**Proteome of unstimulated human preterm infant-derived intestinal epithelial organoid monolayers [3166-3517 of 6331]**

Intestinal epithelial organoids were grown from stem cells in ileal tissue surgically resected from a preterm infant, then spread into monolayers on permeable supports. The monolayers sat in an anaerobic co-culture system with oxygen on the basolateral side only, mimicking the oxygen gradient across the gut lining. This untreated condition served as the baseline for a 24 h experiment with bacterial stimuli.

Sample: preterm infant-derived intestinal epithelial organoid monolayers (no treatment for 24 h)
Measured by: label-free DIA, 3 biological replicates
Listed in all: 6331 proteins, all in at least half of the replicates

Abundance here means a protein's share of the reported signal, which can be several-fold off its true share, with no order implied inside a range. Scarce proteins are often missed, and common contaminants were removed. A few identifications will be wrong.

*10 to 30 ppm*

| gene | accession | name |
| --- | --- | --- |
| AAGAB | Q6PD74 | Alpha- and gamma-adaptin-binding protein p34 |
| AARSD1 | Q9BTE6 | Alanyl-tRNA editing protein Aarsd1 |
| ABCB10 | Q9NRK6 | ATP-binding cassette sub-family B member 10, mitochondrial |
| ABCF3 | Q9NUQ8 | ATP-binding cassette sub-family F member 3 |
| ABHD6 | Q9BV23 | Monoacylglycerol lipase ABHD6 |
| ACSF3 | Q4G176 | Malonate--CoA ligase ACSF3, mitochondrial |
| ACSS3 | Q9H6R3 | Acyl-CoA synthetase short-chain family member 3, mitochondrial |
| ACYP1 | P07311 | Acylphosphatase-1 |
| ADAM15 | Q13444 | Disintegrin and metalloproteinase domain-containing protein 15 |
| AGO3/AGO2/AGO1 | Q9H9G7 | Protein argonaute-3 |
| AKAP13 | Q12802 | A-kinase anchor protein 13 |
| ALCAM | Q13740 | CD166 antigen |
| ALDH1L1 | O75891 | Cytosolic 10-formyltetrahydrofolate dehydrogenase |
| ALG3 | Q92685 | Dol-P-Man:Man(5)GlcNAc(2)-PP-Dol alpha-1,3-mannosyltransferase |
| ALG9 | Q9H6U8 | Alpha-1,2-mannosyltransferase ALG9 |
| ANKRD17/ANKHD1 | O75179 | Ankyrin repeat domain-containing protein 17 |
| AP1S3 | Q96PC3 | AP-1 complex subunit sigma-3 |
| AP3M2 | P53677 | AP-3 complex subunit mu-2 |
| AQP11 | Q8NBQ7 | Aquaporin-11 |
| ARFGEF1 | Q9Y6D6 | Brefeldin A-inhibited guanine nucleotide-exchange protein 1 |
| ARGLU1 | Q9NWB6 | Arginine and glutamate-rich protein 1 |
| ARHGAP26 | Q9UNA1 | Rho GTPase-activating protein 26 |
| ARHGEF11 | O15085 | Rho guanine nucleotide exchange factor 11 |
| ARHGEF12 | Q9NZN5 | Rho guanine nucleotide exchange factor 12 |
| ARHGEF2 | Q92974 | Rho guanine nucleotide exchange factor 2 |
| ARHGEF5 | Q12774 | Rho guanine nucleotide exchange factor 5 |
| ARMC8 | Q8IUR7 | Armadillo repeat-containing protein 8 |
| ARRDC1 | Q8N5I2 | Arrestin domain-containing protein 1 |
| ATP6V1C1 | P21283 | V-type proton ATPase subunit C 1 |
| ATXN10 | Q9UBB4 | Ataxin-10 |
| B3GAT3 | O94766 | Galactosylgalactosylxylosylprotein 3-beta-glucuronosyltransferase 3 |
| B4GALT4 | O60513 | Beta-1,4-galactosyltransferase 4 |
| BAG2 | O95816 | BAG family molecular chaperone regulator 2 |
| BAK1 | Q16611 | Bcl-2 homologous antagonist/killer |
| BET1 | O15155 | BET1 homolog |
| BTF3L4 | Q96K17 | Transcription factor BTF3 homolog 4 |
| C2CD2L | O14523 | Phospholipid transfer protein C2CD2L |
| C2orf72 | A6NCS6 | Uncharacterized protein C2orf72 |
| C6orf120 | Q7Z4R8 | UPF0669 protein C6orf120 |
| C6orf132 | Q5T0Z8 | Uncharacterized protein C6orf132 |
| CAPN7 | Q9Y6W3 | Calpain-7 |
| CCDC186 | Q7Z3E2 | Coiled-coil domain-containing protein 186 |
| CD58 | P19256 | Lymphocyte function-associated antigen 3 |
| CD81 | P60033 | CD81 antigen |
| CDK11B | P21127 | Cyclin-dependent kinase 11B |
| CDK5 | Q00535 | Cyclin-dependent kinase 5 |
| CHMP6 | Q96FZ7 | Charged multivesicular body protein 6 |
| CHORDC1 | Q9UHD1 | Cysteine and histidine-rich domain-containing protein 1 |
| CLIC4 | Q9Y696 | Chloride intracellular channel protein 4 |
| CMTM4 | Q8IZR5 | CKLF-like MARVEL transmembrane domain-containing protein 4 |
| CMTR2 | Q8IYT2 | Cap-specific mRNA (nucleoside-2'-O-)-methyltransferase 2 |
| CNOT3 | O75175 | CCR4-NOT transcription complex subunit 3 |
| CNOT7 | Q9UIV1 | CCR4-NOT transcription complex subunit 7 |
| CNTROB | Q8N137 | Centrobin |
| COG5 | Q9UP83 | Conserved oligomeric Golgi complex subunit 5 |
| COPS7B | Q9H9Q2 | COP9 signalosome complex subunit 7b |
| COQ3 | Q9NZJ6 | Ubiquinone biosynthesis O-methyltransferase, mitochondrial |
| COQ4 | Q9Y3A0 | Ubiquinone biosynthesis protein COQ4 homolog, mitochondrial |
| COX15 | Q7KZN9 | Heme A synthase COX15 |
| CROT | Q9UKG9 | Peroxisomal carnitine O-octanoyltransferase |
| CSNK1D | P48730 | Casein kinase I isoform delta |
| CSTF3 | Q12996 | Cleavage stimulation factor subunit 3 |
| CTBS | Q01459 | Di-N-acetylchitobiase |
| CUL2 | Q13617 | Cullin-2 |
| CUL4B | Q13620 | Cullin-4B |
| CYBA | P13498 | Cytochrome b-245 light chain |
| CYP2C19 | P33261 | Cytochrome P450 2C19 |
| DCTN3 | O75935 | Dynactin subunit 3 |
| DDB2 | Q92466 | DNA damage-binding protein 2 |
| DDX54 | Q8TDD1 | ATP-dependent RNA helicase DDX54 |
| DFFA | O00273 | DNA fragmentation factor subunit alpha |
| DHODH | Q02127 | Dihydroorotate dehydrogenase (quinone), mitochondrial |
| DHTKD1 | Q96HY7 | 2-oxoadipate dehydrogenase complex component E1 |
| DHX30 | Q7L2E3 | ATP-dependent RNA helicase DHX30 |
| DHX38 | Q92620 | Pre-mRNA-splicing factor ATP-dependent RNA helicase PRP16 |
| DLG3 | Q92796 | Disks large homolog 3 |
| DNAJC19 | Q96DA6 | Mitochondrial import inner membrane translocase subunit TIM14 |
| DNAJC5 | Q9H3Z4 | DnaJ homolog subfamily C member 5 |
| DNAJC8 | O75937 | DnaJ homolog subfamily C member 8 |
| DNTTIP2 | Q5QJE6 | Deoxynucleotidyltransferase terminal-interacting protein 2 |
| DPAGT1 | Q9H3H5 | UDP-N-acetylglucosamine--dolichyl-phosphate N-acetylglucosaminephosphotransferase |
| DPF2 | Q92785 | Zinc finger protein ubi-d4 |
| DPM3 | Q9P2X0 | Dolichol-phosphate mannosyltransferase subunit 3 |
| DRG2 | P55039 | Developmentally-regulated GTP-binding protein 2 |
| DTD1 | Q8TEA8 | D-aminoacyl-tRNA deacylase 1 |
| ECHDC3 | Q96DC8 | Enoyl-CoA hydratase domain-containing protein 3, mitochondrial |
| EIF1AX | P47813 | Eukaryotic translation initiation factor 1A, X-chromosomal |
| EIF2B1 | Q14232 | Translation initiation factor eIF2B subunit alpha |
| ELP3 | Q9H9T3 | Elongator complex protein 3 |
| ENOSF1 | Q7L5Y1 | Mitochondrial enolase superfamily member 1 |
| ENY2 | Q9NPA8 | Transcription and mRNA export factor ENY2 |
| ERAP2 | Q6P179 | Endoplasmic reticulum aminopeptidase 2 |
| ERH | P84090 | Enhancer of rudimentary homolog |
| EXOC6B | Q9Y2D4 | Exocyst complex component 6B |
| EXOC8 | Q8IYI6 | Exocyst complex component 8 |
| F10 | P00742 | Coagulation factor X |
| FAM83B | Q5T0W9 | Protein FAM83B |
| FAM98A | Q8NCA5 | Protein FAM98A |
| FAM98B | Q52LJ0 | Protein FAM98B |
| FARP2 | O94887 | FERM, ARHGEF and pleckstrin domain-containing protein 2 |
| FBXO22 | Q8NEZ5 | F-box only protein 22 |
| FECH | P22830 | Ferrochelatase, mitochondrial |
| FGFBP1 | Q14512 | Fibroblast growth factor-binding protein 1 |
| FKBP15 | Q5T1M5 | FK506-binding protein 15 |
| FMO5 | P49326 | Flavin-containing monooxygenase 5 |
| GATAD2A | Q86YP4 | Transcriptional repressor p66-alpha |
| GATD1 | Q8NB37 | Glutamine amidotransferase-like class 1 domain-containing protein 1 |
| GBP1 | P32455 | Guanylate-binding protein 1 |
| GCDH | Q92947 | Glutaryl-CoA dehydrogenase, mitochondrial |
| GDF15 | Q99988 | Growth/differentiation factor 15 |
| GEMIN5 | Q8TEQ6 | Gem-associated protein 5 |
| GFM2 | Q969S9 | Ribosome-releasing factor 2, mitochondrial |
| GGA1 | Q9UJY5 | ADP-ribosylation factor-binding protein GGA1 |
| GGPS1 | O95749 | Geranylgeranyl pyrophosphate synthase |
| GLTPD2 | A6NH11 | Glycolipid transfer protein domain-containing protein 2 |
| GPD1 | P21695 | Glycerol-3-phosphate dehydrogenase [NAD(+)], cytoplasmic |
| GPHN | Q9NQX3 | Gephyrin |
| GRIPAP1 | Q4V328 | GRIP1-associated protein 1 |
| GSK3B | P49841 | Glycogen synthase kinase-3 beta |
| HACL1 | Q9UJ83 | 2-hydroxyacyl-CoA lyase 1 |
| HDDC2 | Q7Z4H3 | 5'-deoxynucleotidase HDDC2 |
| HEATR5B | Q9P2D3 | HEAT repeat-containing protein 5B |
| HSPA2 | P54652 | Heat shock-related 70 kDa protein 2 |
| HSPA4L | O95757 | Heat shock 70 kDa protein 4L |
| IRF3 | Q14653 | Interferon regulatory factor 3 |
| ISCU | Q9H1K1 | Iron-sulfur cluster assembly enzyme ISCU |
| ITPA | Q9BY32 | Inosine triphosphate pyrophosphatase |
| ITPKA | P23677 | Inositol-trisphosphate 3-kinase A |
| IYD | Q6PHW0 | Iodotyrosine deiodinase 1 |
| JAGN1 | Q8N5M9 | Protein jagunal homolog 1 |
| KIDINS220 | Q9ULH0 | Kinase D-interacting substrate of 220 kDa |
| KRTCAP3 | Q53RY4 | Keratinocyte-associated protein 3 |
| LANCL2 | Q9NS86 | LanC-like protein 2 |
| LARP1 | Q6PKG0 | La-related protein 1 |
| LARP7 | Q4G0J3 | La-related protein 7 |
| LARS2 | Q15031 | Leucine--tRNA ligase, mitochondrial |
| LDAH | Q9H6V9 | Lipid droplet-associated hydrolase |
| LONP2 | Q86WA8 | Lon protease homolog 2, peroxisomal |
| LRRC57 | Q8N9N7 | Leucine-rich repeat-containing protein 57 |
| LRRC75A | Q8NAA5 | Leucine-rich repeat-containing protein 75A |
| LYRM7 | Q5U5X0 | Complex III assembly factor LYRM7 |
| MACF1 | Q9UPN3 | Microtubule-actin cross-linking factor 1, isoforms 1/2/3/4/5 |
| MAN1A2 | O60476 | Mannosyl-oligosaccharide 1,2-alpha-mannosidase IB |
| MB21D2 | Q8IYB1 | Nucleotidyltransferase MB21D2 |
| MELTF | P08582 | Melanotransferrin |
| MEMO1 | Q9Y316 | Protein MEMO1 |
| METAP1 | P53582 | Methionine aminopeptidase 1 |
| MICALL2 | Q8IY33 | MICAL-like protein 2 |
| MMGT1 | Q8N4V1 | ER membrane protein complex subunit 5 |
| MOSPD2 | Q8NHP6 | Motile sperm domain-containing protein 2 |
| MPZL1 | O95297 | Myelin protein zero-like protein 1 |
| MROH1 | Q8NDA8 | Maestro heat-like repeat-containing protein family member 1 |
| MRPL1 | Q9BYD6 | Large ribosomal subunit protein uL1m |
| MRPL12 | P52815 | Large ribosomal subunit protein bL12m |
| MRPL16 | Q9NX20 | Large ribosomal subunit protein uL16m |
| MRPL27 | Q9P0M9 | Large ribosomal subunit protein bL27m |
| MRPL3 | P09001 | Large ribosomal subunit protein uL3m |
| MRPL30 | Q8TCC3 | Large ribosomal subunit protein uL30m |
| MRPL40 | Q9NQ50 | Large ribosomal subunit protein mL40 |
| MRPL48 | Q96GC5 | Large ribosomal subunit protein mL48 |
| MRPL54 | Q6P161 | Large ribosomal subunit protein mL54 |
| MRPS10 | P82664 | Small ribosomal subunit protein uS10m |
| MRPS12 | O15235 | Small ribosomal subunit protein uS12m |
| MRPS14 | O60783 | Small ribosomal subunit protein uS14m |
| MRPS18B | Q9Y676 | Small ribosomal subunit protein mS40 |
| MRPS21 | P82921 | Small ribosomal subunit protein bS21m |
| MRPS30 | Q9NP92 | Large ribosomal subunit protein mL65 |
| MRPS9 | P82933 | Small ribosomal subunit protein uS9m |
| MST1R | Q04912 | Macrophage-stimulating protein receptor |
| MT1B | P07438 | Metallothionein-1B |
| MTIF2 | P46199 | Translation initiation factor IF-2, mitochondrial |
| MTOR | P42345 | Serine/threonine-protein kinase mTOR |
| NAALADL1 | Q9UQQ1 | Aminopeptidase NAALADL1 |
| NAGK | Q9UJ70 | N-acetyl-D-glucosamine kinase |
| NAGLU | P54802 | Alpha-N-acetylglucosaminidase |
| NASP | P49321 | Nuclear autoantigenic sperm protein |
| NAXD | Q8IW45 | ATP-dependent (S)-NAD(P)H-hydrate dehydratase |
| NBEAL2 | Q6ZNJ1 | Neurobeachin-like protein 2 |
| NCBP1 | Q09161 | Nuclear cap-binding protein subunit 1 |
| NCBP2 | P52298 | Nuclear cap-binding protein subunit 2 |
| NDUFA1 | O15239 | NADH dehydrogenase [ubiquinone] 1 alpha subcomplex subunit 1 |
| NDUFA4 | O00483 | Cytochrome c oxidase subunit NDUFA4 |
| NEBL | O76041 | Nebulette |
| NELFCD | Q8IXH7 | Negative elongation factor C/D |
| NFKB2 | Q00653 | Nuclear factor NF-kappa-B p100 subunit |
| NHERF4 | Q86UT5 | Na(+)/H(+) exchange regulatory cofactor NHE-RF4 |
| NLRP2 | Q9NX02 | NACHT, LRR and PYD domains-containing protein 2 |
| NMD3 | Q96D46 | 60S ribosomal export protein NMD3 |
| NMT2 | O60551 | Glycylpeptide N-tetradecanoyltransferase 2 |
| NRM | Q8IXM6 | Nurim |
| NUB1 | Q9Y5A7 | NEDD8 ultimate buster 1 |
| NUBP1 | P53384 | Cytosolic Fe-S cluster assembly factor NUBP1 |
| NUDCD1 | Q96RS6 | NudC domain-containing protein 1 |
| NUDT12 | Q9BQG2 | NAD-capped RNA hydrolase NUDT12 |
| NUFIP2 | Q7Z417 | FMR1-interacting protein NUFIP2 |
| NUP214 | P35658 | Nuclear pore complex protein Nup214 |
| NUP43 | Q8NFH3 | Nucleoporin Nup43 |
| OGFR | Q9NZT2 | Opioid growth factor receptor |
| OPTN | Q96CV9 | Optineurin |
| OSBPL11 | Q9BXB4 | Oxysterol-binding protein-related protein 11 |
| OTULINL | Q9NUU6 | Inactive ubiquitin thioesterase OTULINL |
| PACS1 | Q6VY07 | Phosphofurin acidic cluster sorting protein 1 |
| PHKA2 | P46019 | Phosphorylase b kinase regulatory subunit alpha, liver isoform |
| PHKB | Q93100 | Phosphorylase b kinase regulatory subunit beta |
| PHYH | O14832 | Phytanoyl-CoA dioxygenase, peroxisomal |
| PIGU | Q9H490 | GPI-anchor transamidase component PIGU |
| PIK3R1 | P27986 | Phosphatidylinositol 3-kinase regulatory subunit alpha |
| PIK3R4 | Q99570 | Phosphoinositide 3-kinase regulatory subunit 4 |
| PIN1 | Q13526 | Peptidyl-prolyl cis-trans isomerase NIMA-interacting 1 |
| PIP4P1 | Q86T03 | Type 1 phosphatidylinositol 4,5-bisphosphate 4-phosphatase |
| PLBD2 | Q8NHP8 | Putative phospholipase B-like 2 |
| PLCG1 | P19174 | 1-phosphatidylinositol 4,5-bisphosphate phosphodiesterase gamma-1 |
| PLRG1 | O43660 | Pleiotropic regulator 1 |
| PMM1 | Q92871 | Phosphomannomutase 1 |
| POLDIP3 | Q9BY77 | Polymerase delta-interacting protein 3 |
| POLR2A | P24928 | DNA-directed RNA polymerase II subunit RPB1 |
| POLR2B | P30876 | DNA-directed RNA polymerase II subunit RPB2 |
| POLR2E | P19388 | DNA-directed RNA polymerases I, II, and III subunit RPABC1 |
| POLR2H | P52434 | DNA-directed RNA polymerases I, II, and III subunit RPABC3 |
| PPFIBP2 | Q8ND30 | Liprin-beta-2 |
| PPIE | Q9UNP9 | Peptidyl-prolyl cis-trans isomerase E |
| PPIL1 | Q9Y3C6 | Peptidyl-prolyl cis-trans isomerase-like 1 |
| PPP2R5E | Q16537 | Serine/threonine-protein phosphatase 2A 56 kDa regulatory subunit epsilon isoform |
| PPP3CB | P16298 | Serine/threonine-protein phosphatase 2B catalytic subunit beta isoform |
| PRKAB1 | Q9Y478 | 5'-AMP-activated protein kinase subunit beta-1 |
| PRKCZ | Q05513 | Protein kinase C zeta type |
| PRKRA | O75569 | Interferon-inducible double-stranded RNA-dependent protein kinase activator A |
| PRPF4 | O43172 | U4/U6 small nuclear ribonucleoprotein Prp4 |
| PRRC2A | P48634 | Protein PRRC2A |
| PRRC2C | Q9Y520 | Protein PRRC2C |
| PSMB10 | P40306 | Proteasome subunit beta type-10 |
| PTGFRN | Q9P2B2 | Prostaglandin F2 receptor negative regulator |
| PTGR3 | Q8N4Q0 | Prostaglandin reductase 3 |
| PYROXD1 | Q8WU10 | Pyridine nucleotide-disulfide oxidoreductase domain-containing protein 1 |
| RAB11FIP4 | Q86YS3 | Rab11 family-interacting protein 4 |
| RAB35 | Q15286 | Ras-related protein Rab-35 |
| RABGAP1L | Q5R372 | Rab GTPase-activating protein 1-like |
| RABGGTB | P53611 | Geranylgeranyl transferase type-2 subunit beta |
| RAD50 | Q92878 | DNA repair protein RAD50 |
| RALGAPB | Q86X10 | Ral GTPase-activating protein subunit beta |
| RANBP3 | Q9H6Z4 | Ran-binding protein 3 |
| RANBP6 | O60518 | Ran-binding protein 6 |
| RANGAP1 | P46060 | Ran GTPase-activating protein 1 |
| RAP1GDS1 | P52306 | Rap1 GTPase-GDP dissociation stimulator 1 |
| RAPH1 | Q70E73 | Ras-associated and pleckstrin homology domains-containing protein 1 |
| RASA1 | P20936 | Ras GTPase-activating protein 1 |
| RBBP7 | Q16576 | Histone-binding protein RBBP7 |
| RBBP9 | O75884 | Serine hydrolase RBBP9 |
| RBM15 | Q96T37 | RNA-binding protein 15 |
| RBM33 | Q96EV2 | RNA-binding protein 33 |
| RCE1 | Q9Y256 | CAAX prenyl protease 2 |
| RDH13 | Q8NBN7 | Retinol dehydrogenase 13 |
| RECQL | P46063 | ATP-dependent DNA helicase Q1 |
| RIC8A | Q9NPQ8 | Chaperone Ric-8A |
| RILP | Q96NA2 | Rab-interacting lysosomal protein |
| RPL3L | Q92901 | Ribosomal protein uL3-like |
| RRAGC | Q9HB90 | Ras-related GTP-binding protein C |
| SCAMP1 | O15126 | Secretory carrier-associated membrane protein 1 |
| SCYL2 | Q6P3W7 | SCY1-like protein 2 |
| SEMA3B | Q13214 | Semaphorin-3B |
| SEPTIN8 | Q92599 | Septin-8 |
| SETD3 | Q86TU7 | Actin-histidine N-methyltransferase |
| SFXN4 | Q6P4A7 | Sideroflexin-4 |
| SIRT3 | Q9NTG7 | NAD-dependent protein deacetylase sirtuin-3, mitochondrial |
| SLC25A46 | Q96AG3 | Mitochondrial outer membrane protein SLC25A46 |
| SLC35D1 | Q9NTN3 | Nucleotide sugar transporter SLC35D1 |
| SLC35F5 | Q8WV83 | Solute carrier family 35 member F5 |
| SLC39A14 | Q15043 | Metal cation symporter ZIP14 |
| SLC39A5 | Q6ZMH5 | Zinc transporter ZIP5 |
| SLC41A3 | Q96GZ6 | Solute carrier family 41 member 3 |
| SLC7A4 | O43246 | Cationic amino acid transporter 4 |
| SMAP | O00193 | Small acidic protein |
| SMAP2 | Q8WU79 | Stromal membrane-associated protein 2 |
| SMARCA4 | P51532 | SWI/SNF-related matrix-associated actin-dependent regulator of chromatin subfamily A member 4 |
| SMARCB1 | Q12824 | SWI/SNF-related matrix-associated actin-dependent regulator of chromatin subfamily B member 1 |
| SMPD1 | P17405 | Sphingomyelin phosphodiesterase |
| SMPDL3A | Q92484 | Cyclic GMP-AMP phosphodiesterase SMPDL3A |
| SNX7 | Q9UNH6 | Sorting nexin-7 |
| SORT1 | Q99523 | Sortilin |
| SP100 | P23497 | Nuclear autoantigen Sp-100 |
| SPAG7 | O75391 | Sperm-associated antigen 7 |
| SPG7 | Q9UQ90 | Mitochondrial inner membrane m-AAA protease component paraplegin |
| ST6GALNAC1 | Q9NSC7 | Alpha-N-acetylgalactosaminide alpha-2,6-sialyltransferase 1 |
| STAG1 | Q8WVM7 | Cohesin subunit SA-1 |
| STARD4 | Q96DR4 | StAR-related lipid transfer protein 4 |
| STRN4 | Q9NRL3 | Striatin-4 |
| STX17 | P56962 | Syntaxin-17 |
| TANC1 | Q9C0D5 | Protein TANC1 |
| TAP2 | Q03519 | Antigen peptide transporter 2 |
| TBC1D10A | Q9BXI6 | TBC1 domain family member 10A |
| TBC1D15 | Q8TC07 | TBC1 domain family member 15 |
| TBC1D8B | Q0IIM8 | TBC1 domain family member 8B |
| TBL1XR1 | Q9BZK7 | F-box-like/WD repeat-containing protein TBL1XR1 |
| TCOF1 | Q13428 | Treacle protein |
| TFB1M | Q8WVM0 | Dimethyladenosine transferase 1, mitochondrial |
| TFCP2 | Q12800 | Alpha-globin transcription factor CP2 |
| THOC2 | Q8NI27 | THO complex subunit 2 |
| THOC6 | Q86W42 | THO complex subunit 6 |
| THUMPD1 | Q9NXG2 | THUMP domain-containing protein 1 |
| TIMM21 | Q9BVV7 | Mitochondrial import inner membrane translocase subunit Tim21 |
| TMBIM6 | P55061 | Bax inhibitor 1 |
| TMCC1 | O94876 | Transmembrane and coiled-coil domains protein 1 |
| TMEM126A | Q9H061 | Transmembrane protein 126A |
| TMEM165 | Q9HC07 | Putative divalent cation/proton antiporter TMEM165 |
| TMEM179B | Q7Z7N9 | Transmembrane protein 179B |
| TMEM30A | Q9NV96 | Cell cycle control protein 50A |
| TMEM65 | Q6PI78 | Transmembrane protein 65 |
| TMEM87A | Q8NBN3 | Transmembrane protein 87A |
| TMTC3 | Q6ZXV5 | Protein O-mannosyl-transferase TMTC3 |
| TNPO2 | O14787 | Transportin-2 |
| TOP2B | Q02880 | DNA topoisomerase 2-beta |
| TOR1A | O14656 | Torsin-1A |
| TP53BP1 | Q12888 | TP53-binding protein 1 |
| TRAF2 | Q12933 | TNF receptor-associated factor 2 |
| TRAPPC2L | Q9UL33 | Trafficking protein particle complex subunit 2-like protein |
| TRIM65 | Q6PJ69 | E3 ubiquitin-protein ligase TRIM65 |
| TRIOBP | Q9H2D6 | TRIO and F-actin-binding protein |
| TRIP11 | Q15643 | Thyroid receptor-interacting protein 11 |
| TRIP12 | Q14669 | E3 ubiquitin-protein ligase TRIP12 |
| TRMT112 | Q9UI30 | Multifunctional methyltransferase subunit TRM112-like protein |
| TRNT1 | Q96Q11 | CCA tRNA nucleotidyltransferase 1, mitochondrial |
| TSKU | Q8WUA8 | Tsukushi |
| TSNAX | Q99598 | Translin-associated protein X |
| TSPAN6 | O43657 | Tetraspanin-6 |
| TSPY2/TSPY3/TSPY4/… | A6NKD2 | Testis-specific Y-encoded protein 2 |
| TTC19 | Q6DKK2 | Tetratricopeptide repeat protein 19, mitochondrial |
| TUBGCP2 | Q9BSJ2 | Gamma-tubulin complex component 2 |
| TVP23C/TVP23B | Q96ET8 | Golgi apparatus membrane protein TVP23 homolog C |
| UBAC2 | Q8NBM4 | Ubiquitin-associated domain-containing protein 2 |
| UBE2A | P49459 | Ubiquitin-conjugating enzyme E2 A |
| UBE2G2 | P60604 | Ubiquitin-conjugating enzyme E2 G2 |
| UBE3C | Q15386 | Ubiquitin-protein ligase E3C |
| UBFD1 | O14562 | Ubiquitin domain-containing protein UBFD1 |
| UEVLD | Q8IX04 | Ubiquitin-conjugating enzyme E2 variant 3 |
| UGCG | Q16739 | Ceramide glucosyltransferase |
| UGT1A6 | P19224 | UDP-glucuronosyltransferase 1A6 |
| UGT8 | Q16880 | 2-hydroxyacylsphingosine 1-beta-galactosyltransferase |
| VAC14 | Q08AM6 | Protein VAC14 homolog |
| VPS33B | Q9H267 | Vacuolar protein sorting-associated protein 33B |
| VPS37B | Q9H9H4 | Vacuolar protein sorting-associated protein 37B |
| WASHC4 | Q2M389 | WASH complex subunit 4 |
| WDR18 | Q9BV38 | WD repeat-containing protein 18 |
| WDR26 | Q9H7D7 | WD repeat-containing protein 26 |
| WIPI2 | Q9Y4P8 | WD repeat domain phosphoinositide-interacting protein 2 |
| WLS | Q5T9L3 | Protein wntless homolog |
| WRNIP1 | Q96S55 | ATPase WRNIP1 |
| XIAP | P98170 | E3 ubiquitin-protein ligase XIAP |
| XRN1 | Q8IZH2 | 5'-3' exoribonuclease 1 |
| ZDHHC20 | Q5W0Z9 | Palmitoyltransferase ZDHHC20 |
| ZDHHC3 | Q9NYG2 | Palmitoyltransferase ZDHHC3 |
| ZNF593 | O00488 | Zinc finger protein 593 |
| ZW10 | O43264 | Centromere/kinetochore protein zw10 homolog |